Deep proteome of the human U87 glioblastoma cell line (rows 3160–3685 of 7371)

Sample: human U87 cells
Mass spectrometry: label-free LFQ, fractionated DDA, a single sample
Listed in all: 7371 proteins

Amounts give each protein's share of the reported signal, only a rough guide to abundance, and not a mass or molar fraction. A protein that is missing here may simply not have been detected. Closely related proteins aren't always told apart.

SPATS2 [Q86XZ4]: 28 ppm
RILPL1 [Q5EBL4]: 28 ppm
KMT2C [Q8NEZ4]: 28 ppm
STAG2 [Q8N3U4]: 28 ppm
GTPBP10 [A4D1E9]: 28 ppm
PRTFDC1 [Q9NRG1]: 28 ppm
EML1 [O00423]: 28 ppm
SLC35B2 [Q8TB61]: 28 ppm
FN3KRP [Q9HA64]: 28 ppm
DIMT1 [Q9UNQ2]: 28 ppm
MRPS10 [P82664]: 28 ppm
MAN2B1 [O00754]: 28 ppm
TK1 [P04183]: 28 ppm
WRNIP1 [Q96S55]: 28 ppm
MICAL3 [Q7RTP6]: 28 ppm
LUC7L [Q9NQ29]: 28 ppm
RABGEF1 [Q9UJ41]: 28 ppm
GGA3 [Q9NZ52]: 28 ppm
CCDC178 [Q5BJE1]: 28 ppm
CDH2 [P19022]: 28 ppm
KIF2C [Q99661]: 28 ppm
AUP1 [Q9Y679]: 28 ppm
VPS52 [Q8N1B4]: 28 ppm
DPP4 [P27487]: 28 ppm
CFAP20 [Q9Y6A4]: 28 ppm
DHRS4/DHRS4L2 [Q9BTZ2]: 28 ppm
EHMT1 [Q9H9B1]: 28 ppm
SASS6 [Q6UVJ0]: 28 ppm
DHPS [P49366]: 28 ppm
CKS2 [P33552]: 28 ppm
RAB5A [P20339]: 28 ppm
ISG15 [P05161]: 28 ppm
B7Z4C7, cDNA FLJ57321, moderately similar to Moesin: 28 ppm
DKFZp667P103 [Q69YM5]: 28 ppm
GEMIN4 [Q8WUM5]: 28 ppm
COG8 [Q96MW5]: 28 ppm
MTCL2 [O94964]: 28 ppm
CNOT9 [Q92600]: 28 ppm
MIOS [Q9NXC5]: 28 ppm
HOMER2 [Q9NSB8]: 28 ppm
MCCC1 [Q96RQ3]: 28 ppm
WDR74 [Q6RFH5]: 28 ppm
RPL26L1 [Q9UNX3]: 28 ppm
POGLUT3 [Q7Z4H8]: 28 ppm
UBE2E2 [Q96LR5]: 28 ppm
DNAJC11 [Q9NVH1]: 28 ppm
MAP4K5 [Q9Y4K4]: 28 ppm
WLS [Q5T9L3]: 28 ppm
NDUFAF1 [Q9Y375]: 28 ppm
MPST [P25325]: 28 ppm
HSPA2 [P54652]: 28 ppm
RBM19 [Q9Y4C8]: 28 ppm
CCNK [O75909]: 27 ppm
MISP [Q8IVT2]: 27 ppm
MRPL1 [Q9BYD6]: 27 ppm
DHX37 [Q8IY37]: 27 ppm
RBM34 [P42696]: 27 ppm
NAA20 [P61599]: 27 ppm
MCRIP1 [C9JLW8]: 27 ppm
CNTNAP1 [P78357]: 27 ppm
RACGAP1 [Q9H0H5]: 27 ppm
CGGBP1 [Q9UFW8]: 27 ppm
PMM2 [O15305]: 27 ppm
DDA1 [Q9BW61]: 27 ppm
PIEZO1 [Q92508]: 27 ppm
MTA1 [Q13330]: 27 ppm
SRP19 [P09132]: 27 ppm
FAM114A2 [Q9NRY5]: 27 ppm
ALDH1L1 [O75891]: 27 ppm
C9orf78 [Q9NZ63]: 27 ppm
ERCC2 [P18074]: 27 ppm
STAU2 [Q9NUL3]: 27 ppm
GTF3C3 [Q9Y5Q9]: 27 ppm
MRPS28 [Q9Y2Q9]: 27 ppm
POLR1F [Q3B726]: 27 ppm
RDH13 [Q8NBN7]: 27 ppm
NT5C [Q8TCD5]: 27 ppm
ZCCHC8 [Q6NZY4]: 27 ppm
B4DUT2, Protein KRI1 homolog: 27 ppm
GPRC5A [Q8NFJ5]: 27 ppm
PPP1CC [P36873]: 27 ppm
RRP7A [Q9Y3A4]: 27 ppm
VPS18 [Q9P253]: 27 ppm
AKAP8L [Q9ULX6]: 27 ppm
TASOR [Q9UK61]: 27 ppm
CHD1 [O14646]: 27 ppm
DNM1 [Q05193]: 27 ppm
RPP40 [O75818]: 27 ppm
MKRN2 [Q9H000]: 27 ppm
NNMT [P40261]: 27 ppm
LANCL2 [Q9NS86]: 27 ppm
UBE2A [P49459]: 27 ppm
GPX4 [P36969]: 27 ppm
MORF4L1 [Q9UBU8]: 27 ppm
SCO2 [O43819]: 27 ppm
LRRC8A [Q8IWT6]: 27 ppm
APOO [Q9BUR5]: 27 ppm
BTAF1 [O14981]: 27 ppm
PRPF38A [Q8NAV1]: 27 ppm
TCEAL4 [Q96EI5]: 27 ppm
COQ5 [Q5HYK3]: 27 ppm
GABARAPL2 [P60520]: 27 ppm
CASP8 [B5BU46]: 27 ppm
DHX57 [Q6P158]: 27 ppm
EIF2D [P41214]: 26 ppm
DAB2 [P98082]: 26 ppm
DENND10/DENND10P1 [Q8TCE6]: 26 ppm
EXOSC1 [Q9Y3B2]: 26 ppm
FXN [Q16595]: 26 ppm
RETSAT [Q6NUM9]: 26 ppm
FLYWCH2 [Q96CP2]: 26 ppm
ARID2 [Q68CP9]: 26 ppm
MAOA [P21397]: 26 ppm
RSF1 [Q96T23]: 26 ppm
NIPBL [Q6KC79]: 26 ppm
CHURC1-FNTB [B4DL54]: 26 ppm
SPC24 [K7EJH0]: 26 ppm
TMEM106B [Q9NUM4]: 26 ppm
OSGEP [Q9NPF4]: 26 ppm
IMP3 [Q9NV31]: 26 ppm
URM1 [Q9BTM9]: 26 ppm
ATRX [A4LAA3]: 26 ppm
POLR2L [P62875]: 26 ppm
COMMD10 [Q9Y6G5]: 26 ppm
CRYAB [P02511]: 26 ppm
XRN1 [Q8IZH2]: 26 ppm
GRK2 [P25098]: 26 ppm
ESF1 [Q9H501]: 26 ppm
ARHGEF18 [A0A3B3IPE9]: 26 ppm
SZRD1 [Q7Z422]: 26 ppm
GALM [Q96C23]: 26 ppm
NELFE [P18615]: 26 ppm
SLC4A7 [E9PFN4]: 26 ppm
NDE1 [Q9NXR1]: 26 ppm
MAPKAPK3 [Q16644]: 26 ppm
SLAIN1 [Q8ND83]: 26 ppm
MED1 [Q15648]: 26 ppm
NOP9 [Q86U38]: 26 ppm
SSU72 [Q9NP77]: 26 ppm
GLYR1 [K7EMM8]: 26 ppm
CWC22 [Q9HCG8]: 26 ppm
RBX1 [P62877]: 26 ppm
NDUFS7 [O75251]: 26 ppm
FNDC3A [Q9Y2H6]: 26 ppm
NEDD4L [Q96PU5]: 26 ppm
CTTNBP2NL [Q9P2B4]: 26 ppm
KIF15 [Q9NS87]: 26 ppm
NAA30 [Q147X3]: 26 ppm
TBC1D4 [O60343]: 26 ppm
CHD1L [Q86WJ1]: 26 ppm
SARM1 [Q6SZW1]: 26 ppm
NBN [O60934]: 26 ppm
HMGCL [P35914]: 26 ppm
NACC1 [Q96RE7]: 26 ppm
VKORC1 [Q9BQB6]: 26 ppm
C15orf38-AP3S2 [A0A0A6YYH1]: 26 ppm
POFUT2 [Q9Y2G5]: 26 ppm
PPIE [Q9UNP9]: 26 ppm
XPC [Q01831]: 26 ppm
RBM42 [Q9BTD8]: 26 ppm
SENP3 [Q9H4L4]: 26 ppm
ZFP91 [Q96JP5]: 26 ppm
QRICH1 [Q2TAL8]: 26 ppm
NCBP2 [P52298]: 26 ppm
CEP295 [Q9C0D2]: 25 ppm
COL1A2 [P08123]: 25 ppm
NOM1 [Q5C9Z4]: 25 ppm
TIMMDC1 [Q9NPL8]: 25 ppm
ZFPL1 [O95159]: 25 ppm
CD74 [P04233]: 25 ppm
ACOX3 [O15254]: 25 ppm
ETFDH [Q16134]: 25 ppm
PPP2R5C [Q13362]: 25 ppm
DCUN1D5 [Q9BTE7]: 25 ppm
RABEP1 [Q15276]: 25 ppm
OXR1 [Q8N573]: 25 ppm
PAK1IP1 [Q9NWT1]: 25 ppm
CTC1 [Q2NKJ3]: 25 ppm
PIGK [Q92643]: 25 ppm
SNX17 [Q15036]: 25 ppm
KIF5C [O60282]: 25 ppm
GALK2 [Q01415]: 25 ppm
ASF1A [Q9Y294]: 25 ppm
TP53I3 [Q53FA7]: 25 ppm
DIS3L2 [Q8IYB7]: 25 ppm
NUB1 [Q9Y5A7]: 25 ppm
PPP1R2 [Q6NXS2]: 25 ppm
RPRD2 [Q5VT52]: 25 ppm
PDPK1/PDPK2P [O15530]: 25 ppm
MT-CO1 [P00395]: 25 ppm
SRXN1 [Q9BYN0]: 25 ppm
NMI [Q13287]: 25 ppm
UBR1 [Q8IWV7]: 25 ppm
TSSC4 [Q9Y5U2]: 25 ppm
NDUFB1 [O75438]: 25 ppm
OTUD7B [Q6GQQ9]: 25 ppm
DICER1 [Q9UPY3]: 25 ppm
GLCE [O94923]: 25 ppm
MPG [P29372]: 25 ppm
TTN [Q8WZ42]: 25 ppm
PLD3 [Q8IV08]: 25 ppm
PEX19/DCAF8 [P40855]: 25 ppm
GSK3A [P49840]: 25 ppm
POLA1 [P09884]: 25 ppm
VPS37A [Q8NEZ2]: 25 ppm
PIH1D1 [M0QYA2]: 25 ppm
CFDP1 [Q9UEE9]: 25 ppm
ARID1B [Q8NFD5]: 25 ppm
SHMT1 [P34896]: 25 ppm
ATL2 [Q8NHH9]: 25 ppm
MED12 [Q93074]: 25 ppm
OSBPL1A [Q9BXW6]: 25 ppm
ATP1B1 [P05026]: 25 ppm
HEATR3 [Q7Z4Q2]: 25 ppm
RPS6KA4 [O75676]: 25 ppm
AARSD1 [Q9BTE6]: 25 ppm
ARFIP2 [P53365]: 25 ppm
PEX11B [O96011]: 25 ppm
NDUFB7 [P17568]: 25 ppm
SAP30BP [Q9UHR5]: 25 ppm
RCC1L [Q96I51]: 25 ppm
AAR2 [Q9Y312]: 24 ppm
RALB [P11234]: 24 ppm
IMPACT [A0A024RC24]: 24 ppm
ARL6IP4 [Q66PJ3]: 24 ppm
MRPS17 [Q9Y2R5]: 24 ppm
COX17 [Q14061]: 24 ppm
VPS26B [Q4G0F5]: 24 ppm
TRMT6 [Q9UJA5]: 24 ppm
RIPK2 [O43353]: 24 ppm
NSA2 [O95478]: 24 ppm
TARBP2 [Q15633]: 24 ppm
CNPY3 [Q9BT09]: 24 ppm
SMAP [O00193]: 24 ppm
DNASE2 [O00115]: 24 ppm
RIOX1 [Q9H6W3]: 24 ppm
IRS1 [P35568]: 24 ppm
PRIM1 [P49642]: 24 ppm
URB2 [Q14146]: 24 ppm
DAGLB [Q8NCG7]: 24 ppm
ARAP1 [Q96P48]: 24 ppm
YIPF5 [Q969M3]: 24 ppm
ASAP1 [Q9ULH1]: 24 ppm
KIF1B [O60333]: 24 ppm
SPEN [Q96T58]: 24 ppm
TNS1 [Q9HBL0]: 24 ppm
CCNT1 [O60563]: 24 ppm
POM121C [A8CG34]: 24 ppm
ARL2BP [Q9Y2Y0]: 24 ppm
AP1S1 [P61966]: 24 ppm
UBXN7 [O94888]: 24 ppm
METTL1 [Q9UBP6]: 24 ppm
INTS7 [Q9NVH2]: 24 ppm
SMG8 [Q8ND04]: 24 ppm
GNPDA2 [Q8TDQ7]: 24 ppm
UBE4A [Q14139]: 24 ppm
SGSH [P51688]: 24 ppm
ITSN1 [Q15811]: 24 ppm
PNO1 [Q9NRX1]: 24 ppm
DDX28 [Q9NUL7]: 24 ppm
RNF181 [Q9P0P0]: 24 ppm
POLR1D [P0DPB6]: 24 ppm
MYD88 [Q99836]: 24 ppm
SMAD4 [Q13485]: 24 ppm
ZGPAT [Q8N5A5]: 24 ppm
NELFCD [Q8IXH7]: 24 ppm
DBR1 [Q9UK59]: 24 ppm
DYNC2H1 [Q8NCM8]: 24 ppm
GNB2L1 [D6RF23]: 24 ppm
RBM22 [Q9NW64]: 24 ppm
PTPN14 [Q15678]: 24 ppm
SPRYD4 [Q8WW59]: 24 ppm
DNAJB2 [P25686]: 24 ppm
CEND1 [Q8N111]: 24 ppm
RAB3B [P20337]: 24 ppm
STAT6 [P42226]: 24 ppm
KIF21A [Q7Z4S6]: 24 ppm
UBP1 [Q9NZI7]: 24 ppm
PODXL [O00592]: 24 ppm
PTGR2 [Q8N8N7]: 24 ppm
GOLT1B [Q9Y3E0]: 24 ppm
GSDMD [P57764]: 24 ppm
SLC30A1 [Q9Y6M5]: 24 ppm
COMMD8 [Q9NX08]: 23 ppm
ATAD1 [Q8NBU5]: 23 ppm
SLMAP [Q14BN4]: 23 ppm
MRPS12 [O15235]: 23 ppm
WDR48 [Q8TAF3]: 23 ppm
NECAP2 [Q9NVZ3]: 23 ppm
MORF4L2 [Q15014]: 23 ppm
DOP1B [Q9Y3R5]: 23 ppm
UBE2T [Q9NPD8]: 23 ppm
TMEM87A [Q8NBN3]: 23 ppm
ACOT8 [O14734]: 23 ppm
BUD23 [O43709]: 23 ppm
NOL10 [Q9BSC4]: 23 ppm
TMEM126A [Q9H061]: 23 ppm
XRCC4 [Q13426]: 23 ppm
TIMM23/TIMM23B [O14925]: 23 ppm
RB1CC1 [Q8TDY2]: 23 ppm
ABRACL [Q9P1F3]: 23 ppm
GIT2 [R4GNG3]: 23 ppm
PRKCI [B5BUK7]: 23 ppm
TRIM32 [Q13049]: 23 ppm
PRRC1 [Q96M27]: 23 ppm
HAX1 [O00165]: 23 ppm
USP8 [P40818]: 23 ppm
SFSWAP [Q12872]: 23 ppm
RNASEH2A [O75792]: 23 ppm
TIMM29 [Q9BSF4]: 23 ppm
PHKA1 [P46020]: 23 ppm
NDUFAF3 [Q9BU61]: 23 ppm
ARPC1A [Q92747]: 23 ppm
TFB2M [Q9H5Q4]: 23 ppm
PLXNA2 [O75051]: 23 ppm
ATAD2 [Q6PL18]: 23 ppm
ARHGEF7 [Q14155]: 23 ppm
GPAA1 [O43292]: 23 ppm
PI4KA [P42356]: 23 ppm
ATG2B [Q96BY7]: 23 ppm
ERLEC1 [Q96DZ1]: 23 ppm
BCKDHA [P12694]: 23 ppm
ASCC2 [Q9H1I8]: 23 ppm
CD276 [Q5ZPR3]: 23 ppm
PRC1 [O43663]: 23 ppm
ZZEF1 [O43149]: 23 ppm
SORBS3 [O60504]: 23 ppm
MSI2 [Q96DH6]: 23 ppm
SPCS1 [Q9Y6A9]: 23 ppm
ISCA2 [Q86U28]: 23 ppm
MGME1 [Q9BQP7]: 23 ppm
B3KXN9, 2-aminoethanethiol dioxygenase: 23 ppm
HSPB8 [Q9UJY1]: 23 ppm
TIMM10 [P62072]: 23 ppm
BRD2 [P25440]: 23 ppm
WIPF1 [O43516]: 23 ppm
HLA-DPA1 [P20036]: 23 ppm
RBM6 [P78332]: 23 ppm
HDDC2 [Q7Z4H3]: 23 ppm
DNAH1 [Q9P2D7]: 23 ppm
IRF2BP2 [Q7Z5L9]: 23 ppm
PRMT7 [Q9NVM4]: 23 ppm
AMFR [Q9UKV5]: 23 ppm
SCRN2 [Q96FV2]: 23 ppm
DDX20 [Q9UHI6]: 23 ppm
VAV2 [P52735]: 23 ppm
MARCHF5 [Q9NX47]: 23 ppm
RFTN1 [Q14699]: 23 ppm
ATE1 [F5GXE4]: 23 ppm
KTI12 [Q96EK9]: 23 ppm
MRI1 [Q9BV20]: 23 ppm
TMEM11 [P17152]: 22 ppm
SPOUT1 [Q5T280]: 22 ppm
SHOC2 [Q9UQ13]: 22 ppm
PHC2 [Q8IXK0]: 22 ppm
CDC123 [O75794]: 22 ppm
RTF2 [Q9BY42]: 22 ppm
RPP30 [P78346]: 22 ppm
CACNA2D1 [P54289]: 22 ppm
LRCH3 [Q96II8]: 22 ppm
NUBP2 [Q9Y5Y2]: 22 ppm
MRPL48 [Q96GC5]: 22 ppm
HABP4 [Q5JVS0]: 22 ppm
YTHDC1 [Q96MU7]: 22 ppm
RABIF [P47224]: 22 ppm
MTCL1 [Q9Y4B5]: 22 ppm
MYEF2 [Q9P2K5]: 22 ppm
TAMM41 [Q96BW9]: 22 ppm
CTU1 [Q7Z7A3]: 22 ppm
LOX [P28300]: 22 ppm
GET4 [Q7L5D6]: 22 ppm
SRFBP1 [Q8NEF9]: 22 ppm
MAP3K7 [O43318]: 22 ppm
SAAL1 [Q96ER3]: 22 ppm
SLC7A1 [P30825]: 22 ppm
ALG5 [Q9Y673]: 22 ppm
GPAM [Q9HCL2]: 22 ppm
EIF2AK4 [Q9P2K8]: 22 ppm
MRPS26 [Q9BYN8]: 22 ppm
TGFB1I1 [O43294]: 22 ppm
SCAF11 [Q99590]: 22 ppm
GATAD2B [Q8WXI9]: 22 ppm
CUL5 [Q93034]: 22 ppm
METTL16 [Q86W50]: 22 ppm
PCID2 [Q5JVF3]: 22 ppm
NCOR1 [O75376]: 22 ppm
SCYL2 [Q6P3W7]: 22 ppm
SLC30A9 [B2R745]: 22 ppm
ERCC3 [P19447]: 22 ppm
KDSR [Q06136]: 22 ppm
DPF2 [Q92785]: 22 ppm
RCOR1 [Q9UKL0]: 22 ppm
SUGP1 [Q8IWZ8]: 22 ppm
PTPN2 [P17706]: 22 ppm
DCXR [Q7Z4W1]: 22 ppm
NMRAL1 [Q9HBL8]: 22 ppm
PLK1 [P53350]: 22 ppm
YIPF6 [Q96EC8]: 22 ppm
FHIP2A [Q5W0V3]: 22 ppm
GNG11 [P61952]: 22 ppm
RBBP6 [Q7Z6E9]: 22 ppm
TACC3 [Q9Y6A5]: 22 ppm
LDAF1 [I3L288]: 22 ppm
DNAJB6 [A0A0J9YX62]: 22 ppm
GPATCH4 [Q5T3I0]: 22 ppm
XIAP [P98170]: 22 ppm
UBE2R2 [Q712K3]: 22 ppm
KIF22 [Q14807]: 22 ppm
FECH [P22830]: 22 ppm
INTS4 [Q96HW7]: 22 ppm
CARS2 [Q9HA77]: 22 ppm
ARMC1 [Q9NVT9]: 22 ppm
VPS50 [Q96JG6]: 22 ppm
NDUFB8 [O95169]: 22 ppm
ALDH16A1 [Q8IZ83]: 22 ppm
AGPAT5 [Q9NUQ2]: 22 ppm
JUND [P17535]: 22 ppm
CUTA [O60888]: 22 ppm
SLC1A4 [P43007]: 22 ppm
ZNF622 [Q969S3]: 22 ppm
MFAP1 [P55081]: 22 ppm
TP53RK [Q96S44]: 22 ppm
SMC6 [A0A2S1ZR79]: 22 ppm
URI1 [O94763]: 21 ppm
PPP1R9B [Q96SB3]: 21 ppm
ABL1 [P00519]: 21 ppm
MT-ATP8 [P03928]: 21 ppm
MRPS15 [P82914]: 21 ppm
CHMP6 [Q96FZ7]: 21 ppm
ZNG1B [Q8IUF1]: 21 ppm
PPAN [Q9NQ55]: 21 ppm
NGDN [Q8NEJ9]: 21 ppm
THADA [Q6YHU6]: 21 ppm
KCTD4 [Q8WVF5]: 21 ppm
NCAPG2 [Q86XI2]: 21 ppm
EMC4 [Q5J8M3]: 21 ppm
PTRH2 [Q9Y3E5]: 21 ppm
XPO6 [Q96QU8]: 21 ppm
ERAL1 [O75616]: 21 ppm
SPCS3 [P61009]: 21 ppm
QSER1 [Q2KHR3]: 21 ppm
CDC23 [Q9UJX2]: 21 ppm
SLC25A4 [P12235]: 21 ppm
NECTIN2 [Q92692]: 21 ppm
JUP [P14923]: 21 ppm
CARMIL2 [Q6F5E8]: 21 ppm
MSTO1 [Q9BUK6]: 21 ppm
TRAPPC12 [Q8WVT3]: 21 ppm
CMC2 [Q9NRP2]: 21 ppm
VPS11 [Q658K0]: 21 ppm
COG6 [Q9Y2V7]: 21 ppm
GMPR2 [Q9P2T1]: 21 ppm
TGFBI [Q15582]: 21 ppm
PCNT [O95613]: 21 ppm
SMARCB1 [Q12824]: 21 ppm
ARL2 [P36404]: 21 ppm
PHF6 [Q8IWS0]: 21 ppm
STX16 [O14662]: 21 ppm
SMARCD1 [Q96GM5]: 21 ppm
TOLLIP [Q9H0E2]: 21 ppm
RBM15 [Q96T37]: 21 ppm
TRAPPC5 [Q8IUR0]: 21 ppm
RAB4B [P61018]: 21 ppm
DDX52 [Q9Y2R4]: 21 ppm
IFT27 [Q9BW83]: 21 ppm
PPT1 [P50897]: 21 ppm
KMT2A [Q03164]: 21 ppm
TLK2 [Q86UE8]: 21 ppm
CAMSAP2 [Q08AD1]: 21 ppm
ELMOD2 [Q8IZ81]: 21 ppm
RIDA [P52758]: 21 ppm
EMP3 [P54852]: 21 ppm
RFK [Q969G6]: 21 ppm
AFG2B [Q9BVQ7]: 21 ppm
GTPBP1 [O00178]: 21 ppm
CCDC88A [Q3V6T2]: 21 ppm
UBA7 [P41226]: 21 ppm
CHMP4A [Q9BY43]: 21 ppm
GPR107 [Q5VW38]: 21 ppm
ELMO1 [Q92556]: 21 ppm
TRIM3 [O75382]: 21 ppm
RIMOC1 [A6NDU8]: 21 ppm
DEGS1 [O15121]: 21 ppm
PRKCD [Q05655]: 21 ppm
RBCK1 [Q9BYM8]: 21 ppm
CMC1 [Q7Z7K0]: 21 ppm
ABCC1 [P33527]: 21 ppm
BABAM2 [Q9NXR7]: 21 ppm
IL17RA [Q96F46]: 21 ppm
HLA-DQB1 [P01920]: 21 ppm
ANAPC2 [Q9UJX6]: 20 ppm
DCP1A [Q9NPI6]: 20 ppm
MRM3 [Q9HC36]: 20 ppm
ZNF557 [Q8N988]: 20 ppm
BRD3 [Q15059]: 20 ppm
NADSYN1 [Q6IA69]: 20 ppm
SCAMP4 [Q969E2]: 20 ppm
NOL7 [Q9UMY1]: 20 ppm
USP48 [Q86UV5]: 20 ppm
LXN [Q9BS40]: 20 ppm
MLKL [Q8NB16]: 20 ppm
NUMBL [Q9Y6R0]: 20 ppm
SRSF4 [Q08170]: 20 ppm
TAPBP [O15533]: 20 ppm
HMMR [O75330]: 20 ppm
HECTD3 [Q5T447]: 20 ppm
ABI2 [Q9NYB9]: 20 ppm
C17orf75 [Q9HAS0]: 20 ppm
TMEM201 [Q5SNT2]: 20 ppm
GBP1 [P32455]: 20 ppm
DCAKD [Q8WVC6]: 20 ppm
PEX5 [P50542]: 20 ppm
TMEM256 [Q8N2U0]: 20 ppm
GMDS [O60547]: 20 ppm
STK3 [Q13188]: 20 ppm
EGLN1 [Q9GZT9]: 20 ppm
ASB1 [Q9Y576]: 20 ppm
ELOA [Q14241]: 20 ppm
CETN2 [P41208]: 20 ppm
TSEN34 [Q9BSV6]: 20 ppm
PPIP5K2 [O43314]: 20 ppm
APOL2 [Q9BQE5]: 20 ppm
HIRIP3 [Q9BW71]: 20 ppm
ANKRD52 [Q8NB46]: 20 ppm
UQCC1 [Q9NVA1]: 20 ppm
CAMSAP1 [Q5T5Y3]: 20 ppm